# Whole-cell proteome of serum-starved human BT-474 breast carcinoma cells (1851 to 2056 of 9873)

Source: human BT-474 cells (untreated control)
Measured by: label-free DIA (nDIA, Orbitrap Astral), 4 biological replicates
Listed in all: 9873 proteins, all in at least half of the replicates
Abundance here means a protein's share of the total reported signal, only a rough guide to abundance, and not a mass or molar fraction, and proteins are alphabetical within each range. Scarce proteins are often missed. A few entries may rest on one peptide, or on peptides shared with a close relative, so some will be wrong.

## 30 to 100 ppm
AAMP; AASDHPPT; ABCD3; ACADSB; ACOT9; ANK3; AP2A2; AQR; ARFGAP1; ARFGEF1; ARL6IP4; ARMC1; ATP1B3; ATP5MJ; BAIAP2.
BCAS2; BDH2; BRK1; BYSL; CARM1; CDKN2AIP; CELF1; CHAMP1; CLDN4; CMC1; CNIH4; COL12A1; COPS5; CRYBG1; CSTF2.
CUL3; DBT; DCAF13; DCPS; DCTN1; DCTN3; DDX52; DENND2A; DENR; DNPH1; EIF2B4; EIF2B5; EMC7; EPDR1; ERBB2.
EXOSC3; FABP5; FDFT1; FDXR; GALNT1; GALNT2; GALNT7; GATAD2B; GBA1; GBF1; GCA; GCLC; GMDS; GMPPA; GNL1.
GOLGA5; GPD1L; GSTM3; GTF2B; GTF2F2; HECTD4; HERC4; HIGD1A; HMGCL; HNRNPLL; HYPK; IDH3B; IGBP1; IMPDH1; INF2.
ISY1; KDM2A; KIF11; KIF2A; KRT1; KRTCAP2; LEMD2; LIG3; LOC102724159; LPP; LSM14A; LSM4; LUC7L; MAD2L1; MAP4K4.
MAVS; MCCC1; ME1; MESD; METTL13; MRPL23; MRPL4; MRPL43; MRPL44; MRPL49; MRPL50; MRPS25; MT-ATP6; MVD; MVK.
MVP; MYDGF; NAA10; NAA25; NDUFA12; NDUFC2; NDUFS7; NIFK; NIPSNAP3A; NMT2; NOC3L; NSUN5; NT5DC1; NUDT19; NUP133.
NUP50; NUP88; OGFR; PADI2; PALLD; PARVA; PCYT2; PDCL3; PDLIM5; PFAS; PIH1D1; PLCB3; POLA1; POLD1; POP7.
PPFIBP2; PPIF; PPIL1; PPP4R3A; PPP6C; PRKAA1; PSMG1; PTCD3; PTRHD1; PURA; PUS7; PYCARD; PYCR3; RAB5B; RAB6D.
RABGAP1; RAD50; RANBP3; RAP1GDS1; RFC3; RFX1; RGPD4; RHOT1; RIDA; RNF213; RP2; RPA2; RPRD1A; RRP12; RRP15.
S100P; SAP18; SCAMP2; SCOC; SDCBP; SEC23B; SEC23IP; SEC24D; SF3B4; SLC25A22; SLC4A7; SLITRK5; SNX3; SPINT1; SPRYD4.
SRSF5; STK26; STUB1; STX16; SUCLA2; SUPT5H; SYNJ2BP; TACO1; TCERG1; TDRD15; THOC3; TIGAR; TJP2; TRHDE; TSFM.
TSNAX; TXLNA; UBA3; UBE2D3; UFC1; VAT1; VMA21; VTI1B; WDR26; ZC3H14; ZMPSTE24.